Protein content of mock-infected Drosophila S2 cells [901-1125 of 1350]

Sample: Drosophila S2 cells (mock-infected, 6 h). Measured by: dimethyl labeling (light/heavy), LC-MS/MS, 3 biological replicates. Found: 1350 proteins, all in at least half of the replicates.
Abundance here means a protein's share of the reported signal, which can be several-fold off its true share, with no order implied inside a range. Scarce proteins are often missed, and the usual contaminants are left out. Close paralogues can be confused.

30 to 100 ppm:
1,4-alpha-glucan branching enzyme (Agbe); Adenosylhomocysteinase-like 1 (AhcyL1); COP9 signalosome complex subunit 2 (alien); Phenylalanine--tRNA ligase alpha subunit (alpha-PheRS); Alpha-soluble NSF attachment protein (alphaSnap); Ankyrin repeat domain-containing protein 49 (Ankrd49); Adaptor protein complex 2, mu subunit, isoform A (AP-2mu); Activity-regulated cytoskeleton associated protein 1 (Arc1); Arginase (arg); Actin-related protein 2/3 complex subunit 3 (Arpc3B); type I protein arginine methyltransferase (Art8).
Arouser, isoform C (aru); Autophagy-related protein 3 (Atg3); Brahma associated protein 111kD (Bap111); FI09328p (BcDNA:RH61042); Stress-activated protein kinase JNK (bsk); TA01656p1 (BVR); Calcineurin subunit B type 2 (CanB2); RNA-binding protein cabeza (caz); Ced-12 (Ced-12); FAM172 family protein homolog CG10038 (CG10038); Oxysterol-binding protein (CG1513-RA).
GH28815p (CG18238); Probable alpha-aspartyl dipeptidase (CG2200); RRP12-like protein (CG2691); Uridine diphosphate glucose pyrophosphatase NUDT14 (CG31063); Glycosyltransferase 25 family member (CG31915); Pescadillo homolog (CG4364); UPF0587 protein CG4646 (CG4646); Interleukin enhancer-binding factor 2 homolog (CG5641); 26S proteasome non-ATPase regulatory subunit 9 (CG9588); Connector of kinase to AP-1, isoform G (Cka); Large proline-rich protein BAG6 (clone 2.45).
COP9 signalosome complex subunit 6 (CSN6); Cullin-2 (Cul2); D-2-hydroxyglutarate dehydrogenase, mitochondrial (D2hgdh); Endoribonuclease Dcr-2 (Dcr-2); Guanine deaminase (DhpD); SD03870p (Dmel\CG10376); GM14292p (Dmel\CG11444); CG15717-PA (Dmel\CG15717); Purple acid phosphatase (Dmel\CG1637); GH05377p (Dmel\CG2246); FI08802p (Dmel\CG5515).
LD21269p (Dmel\CG7182); omega-amidase (Dmel\CG8132); LD11307p (Dmel\CG8545); CG1600-PA (Drat); FACT complex subunit spt16 (dre4); DNA replication-related element factor, isoform A (Dref); F-box-like/WD repeat-containing protein ebi (ebi); Eukaryotic translation initiation factor 2A (eIF2A); Translation initiation factor eIF2B subunit beta (eIF2Bbeta); Translation initiation factor eIF2B subunit delta (eIF2Bdelta); Protein enabled (ena).
Epidermal growth factor receptor pathway substrate clone 15, isoform C (Eps-15); Serine/threonine-protein phosphatase 4 regulatory subunit 3 (flfl); Tubulin gamma-1 chain (gammaTub23C); Trifunctional purine biosynthetic protein adenosine-3 (Gart); Glycogen [starch] synthase (Glys); Golgi matrix protein 130 kD (GM130); Replication factor C subunit 1 (Gnf1); Glucosamine-6-phosphate deaminase (Gnpda); GH27579p (grsm); Probable pseudouridine-5'-phosphatase (Gs1l); Glutathione S transferase E13, isoform A (GstE13).
Host cell factor (Hcf); Poly(U)-binding-splicing factor hfp (hfp); 3-hydroxyisobutyrate dehydrogenase, mitochondrial (Hibadh); Houki (Hou); FI06908p (HP1b); Interferon-related developmental regulator 1 (Ifrd1); Integrator complex subunit 11 (IntS11); Aconitate hydratase (Irp-1A); JIL-1 anchoring and stabilizing protein, isoform A (Jasper); Transcription factor kayak, isoforms A/B/F (kay); Klaroid, isoform D (koi).
Kurtz arrestin (krz); FI04487p (Kyat); Lethal(2) giant larvae protein (l(2)gl); Laminin subunit alpha (LanA); Laminin subunit beta-1 (LanB1); Laminin subunit gamma-1 (LanB2); La-related protein Larp4B (Larp4B); mitogen-activated protein kinase kinase (lic); FI02109p (lincRNA.1023); MAP kinase-activated protein kinase 2 (MAPk-Ak2); Malignant T-cell-amplified sequence 1 homolog (MCTS1).
tRNA (guanine-N(7)-)-methyltransferase (Mettl1); Modifier of mdg4 (mod(mdg4)); Myopic (mop); Cysteine and histidine-rich domain-containing protein morgana (mora); Mannose-6-phosphate isomerase (Mpi); Mitochondrial-processing peptidase subunit alpha (Mppa); Large ribosomal subunit protein uL23m (mRpL23); Ubiquitin-like protein NEDD8 (Nedd8); Protein Notchless (Nle); Bifunctional methylenetetrahydrofolate dehydrogenase/cyclohydrolase, mitochondrial (Nmdmc); Bifunctional lysine-specific demethylase and histidyl-hydroxylase NO66 (NO66).
Nucleolar GTP-binding protein 1 (Non1); Ribosome production factor 2 homolog (Non3); Not1, isoform E (Not1); Neuropeptide-like 2 (Nplp2); tRNA (cytosine(34)-C(5))-methyltransferase (Nsun2); Cytosolic Fe-S cluster assembly factor Nubp1 homolog (Nubp1); Nuclear pore complex protein Nup205 (Nup205); SD01637p (Paip1); Serine/threonine-protein kinase Pak (Pak); GH23568p (parvin); Paxillin, isoform B (Pax).
Delta-aminolevulinic acid dehydratase (Pbgs); Protein penguin (peng); Peroxin-19 (Pex19); Probable 6-phosphogluconolactonase (Pgls); Phosphoglucomutase 1 (Pgm1); GM01519p (Pld3); DNA-directed RNA polymerases I and III subunit RPAC1 (Polr1C); DNA-directed RNA polymerase II subunit RPB2 (Polr2B); DNA-directed RNA polymerases I, II, and III subunit RPABC3 (Polr2H); Serine/threonine-protein phosphatase 2B catalytic subunit 2 (Pp2B-14D); Phosphopantothenoylcysteine synthetase, isoform A (Ppcs).
tyrosinase (PPO1); Amidophosphoribosyltransferase (Prat); Low molecular weight phosphotyrosine protein phosphatase 1 (primo-1); Pre-mRNA-processing factor 39 (Prp39); Pre-mRNA-processing-splicing factor 8 (Prp8); P-element somatic inhibitor, isoform A (Psi); GH05812p (qkr58E-1); Ras-related protein Rap1 (Rap1); 5'-3' exoribonuclease 2 homolog (Rat1); Activator 1 subunit 5 (RfC3); Replication factor C subunit 2 (Rfc37).
Probable ribosome biogenesis protein RLP24 (RpL24-like); IP16805p (RpL7-like); Exosome complex component RRP40 (Rrp40); RNA-splicing ligase RtcB homolog (RtcB); Ribosomal protein S6 kinase (S6k); Probable N-acetyltransferase san (san); Wiskott-Aldrich syndrome protein family member (SCAR); GH07711p (sds22); Selenoprotein F (Sep15); Splicing factor 3A subunit 1 (Sf3a1); Splicing factor 3B subunit 1 (Sf3b1).
Splicing factor 3B subunit 3 (Sf3b3); Protein kinase shaggy (sgg); Sorting nexin (SH3PX1); GEO13361p1 (SLIRP1); Probable small nuclear ribonucleoprotein Sm D1 (SmD1); RE15265p (Sms); Serpin 42Dc, isoform A (Spn42Dc); Signal recognition particle 19 kDa protein (Srp19); LD29830p (Srp54); Signal recognition particle 9 kDa protein (Srp9); Signal transducer and transcription activator (Stat92E).
LD46328p (Synd); Terminal uridylyltransferase Tailor (Tailor); Mitochondrial import inner membrane translocase subunit Tim8 (Tim8); Transportin-1 (Tnpo); Multifunctional methyltransferase subunit TRM112-like protein (Trmt112); Pre-rRNA-processing protein TSR1 homolog (Tsr1); Splicing factor U2af 38 kDa subunit (U2af38); Ubiquitin-conjugating enzyme E2-22 kDa (Ubc4); Nedd8-conjugating enzyme UbcE2M (UbcE2M); GH15225p (Ulp1); Ubiquitin carboxyl-terminal hydrolase (Usp5).
Veneno (Veneno); V-type proton ATPase subunit D 1 (Vha36-1); Serine/threonine protein phosphatase 2A regulatory subunit (wdb); Protein will die slowly (wds); tRNA (guanine-N(7)-)-methyltransferase non-catalytic subunit wuho (wuho); N-terminal kinase-like protein (yata); LD34211p (Ykt6); Zinc-finger protein at 72D, isoform B (Zn72D).

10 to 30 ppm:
Acetyl-coenzyme A synthetase (AcCoAS); Adaptor protein complex 1, mu subunit (AP-1mu); ADP-ribosylation factor-like protein 2 (Arl2); ATP-dependent helicase brm (brm); Cyclin-dependent kinase 1 (Cdk1); 26S proteasome non-ATPase regulatory subunit 5 (CG12096); Probable rRNA-processing protein EBP2 homolog (CG1542); Presequence protease, mitochondrial (CG3107); NADPH--cytochrome P450 reductase (Cpr); COP9 signalosome complex subunit 7 (CSN7); m7GpppX diphosphatase (Dcps); Density-regulated protein homolog (DENR); LD30995p (Dmel\CG10098); LD01937p (Dmel\CG12567); Nucleoporin NUP42 (Dmel\CG18789); GH08043p (Dmel\CG3223).
Uncharacterized protein (Dmel\CG3339); U5 small nuclear ribonucleoprotein 40 kDa protein (Dmel\CG3436); Chitinase domain-containing protein 1 (Dmel\CG8460); Protein enhancer of rudimentary (e(r)); Ensconsin, isoform C (ens); Probable ubiquitin carboxyl-terminal hydrolase FAF (faf); Factor interacting with poly(A) polymerase 1 (Fip1); Putative hydroxypyruvate isomerase (Gip); GDP-mannose 4,6 dehydratase (Gmd); Protein groucho (gro); Glutathione S transferase E7 (GstE7); Membrane-associated protein Hem (Hem); Kismet, isoform F (kis); Kugelkern, isoform A (kuk); Lysosome-associated membrane glycoprotein 5 (Lamp1); Small ribosomal subunit protein mS31 (mRpS31).
CCR4-NOT transcription complex subunit 3 (Not3); Nuclear pore complex protein Nup214 (Nup214); Non-specific serine/threonine protein kinase (Pak3); LD24646p (pch2); Probable ATP-dependent RNA helicase pitchoune (pit); Pre-mRNA-processing factor 6 (Prp6); Ras-related protein Rab5 (Rab5); Ran-binding proteins 9/10 homolog (RanBPM); Recombination repair protein 1 (Rrp1); Succinyl-CoA:3-ketoacid-coenzyme A transferase, mitochondrial (Scot); Calcium-transporting ATPase sarcoplasmic/endoplasmic reticulum type (SERCA); WD40 repeat-containing protein SMU1 (Smu1); EF-hand domain-containing protein D2 homolog (Swip-1); LD23667p (Syx7); Tubulin-specific chaperone D (Tbcd); LD40493p (TFAM).
Torsin-like protein (Torsin); RH52721p (Tpr2); ubiquitinyl hydrolase 1 (Usp10); Serine/threonine protein phosphatase 2A regulatory subunit (wrd).